Title: Ada (Adenosine deaminase), Rattus norvegicus [Q920P6]

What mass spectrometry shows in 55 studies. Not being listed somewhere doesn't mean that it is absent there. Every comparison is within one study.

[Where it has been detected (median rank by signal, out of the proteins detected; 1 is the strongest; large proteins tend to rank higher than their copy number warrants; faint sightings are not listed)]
• intestinal fluid | no. 30 of 480 (1 study)
• thymus | no. 96 of 3800 (1 study)
• glomerulus | no. 300 of 6200 (1 study)
• saliva | no. 120 of 360 (1 study)
• colon | no. 410 of 1800 (1 study)
• kidney tubules | no. 1000 of 5900 (1 study)
• PC12 cells | no. 920 of 3600 (3 studies, 860 to 2300)
• spleen | no. 870 of 2600 (1 study)
• left ventricle | no. 1400 of 5400 (1 study)
• primitive heart tube | no. 1600 of 7100 (1 study)
• kidney | no. 1200 of 4000 (6 studies, 920 to 1800)
• right ventricle | no. 1600 of 5300 (1 study)
• liver | no. 1400 of 3900 (6 studies, 840 to 2400)
• cultured neuronal cells | no. 1800 of 6300 (1 study)
• lung | no. 1600 of 5100 (3 studies, 970 to 1600)
• right atrium | no. 1900 of 5700 (1 study)
• cardiomyocytes | no. 1700 of 4700 (2 studies, 1500 to 1900)
• neurointermediate lobe of pituitary | no. 2100 of 7400 (2 studies, 2100 to 2200)
• trigeminal ganglion | no. 1700 of 4800 (1 study)
• heart left ventricle | no. 1500 of 3400 (3 studies, 1400 to 1500)
• heart primordium | no. 2200 of 7200 (1 study)
• left atrium | no. 1900 of 5600 (1 study)
• heart | no. 1700 of 4100 (10 studies, middle half 1100 to 2000)
• testis | no. 1500 of 3000 (4 studies, 1100 to 1500)
• cochlea | no. 1200 of 2000 (1 study)
• skeletal muscle | no. 1600 of 3400 (1 study)
• cardiac fibroblasts | no. 1400 of 2800 (1 study)
• RCS cells | no. 1600 of 3400 (1 study)
• submandibular gland | no. 2000 of 4700 (1 study)
• ovary | no. 1500 of 2400 (1 study)
• INS-1 cells | no. 2300 of 5000 (1 study)
• spermatocytes | no. 2300 of 4300 (1 study)
• astrocytes | no. 2100 of 3700 (1 study)
• bone marrow mesenchymal stromal cells | no. 3100 of 7300 (1 study)
• spinal cord | no. 3300 of 6200 (3 studies, 1900 to 3300)
• spermatids | no. 2800 of 4200 (1 study)
• INS-1E cells | no. 5200 of 10000 (1 study)

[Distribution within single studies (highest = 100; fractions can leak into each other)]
• spleen 100, testis 42, heart 39, lung 30, down to liver 13
• lung 100, kidney 87, testis 59, skeletal muscle 47
• angiotumoroids 100, tumor cell spheroids 44, microvascular fragment spheroids 26
• fractions of INS-1E cells: cytoplasm 100, whole 32, membranes 9

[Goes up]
• angiotumoroid (tumor cells plus microvascular fragments) vs tumor cell spheroid — angiotumoroids of primary rat breast tumor cells co-cultured with adipose-derived microvascular fragments in low-attachment culture vs spheroids of primary rat breast tumor cells grown in low-attachment culture — 2.2× (n=4)
• angiotumoroid (tumor cells plus microvascular fragments) vs microvascular fragment spheroid — angiotumoroids of primary rat breast tumor cells co-cultured with adipose-derived microvascular fragments in low-attachment culture vs spheroids of rat adipose-derived microvascular fragments grown in low-attachment culture — 3.9× (n=4)
• 3D spheroid culture vs 2D monolayer culture — primary cells from DMBA-induced mammary tumours of female Wistar rats, expanded in culture — 1.8× (n=5)

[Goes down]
• ATG5 knockout vs wild type — rat PC12 cells (total cell lysate) — 1.6× (n=3)

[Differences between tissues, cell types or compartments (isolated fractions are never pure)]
• defect callus with scaffold vs contralateral bone, non-diabetic rats, 21 days — femoral bone tissue of rats — 1.5× higher (n=4)
• cytoplasm vs total lysate — Rattus norvegicus INS-1E cells — 2.3× higher (n=3)
• membrane fraction vs total lysate — Rattus norvegicus INS-1E cells — 4.2× lower (n=3)
• nucleus vs total lysate — Rattus norvegicus INS-1E cells — quantified only in total (n=3)
• kidney vs liver — Rattus norvegicus — quantified only in kidney (n=3)
• tubules vs glomeruli, after ex vivo perifusion — Rattus norvegicus — 4.8× lower (n=3)
• left atrium vs left ventricle — heart tissue of rats — 1.8× lower (n=3)
• testis vs liver, both fresh frozen — Rattus norvegicus — 2.7× higher (n=4)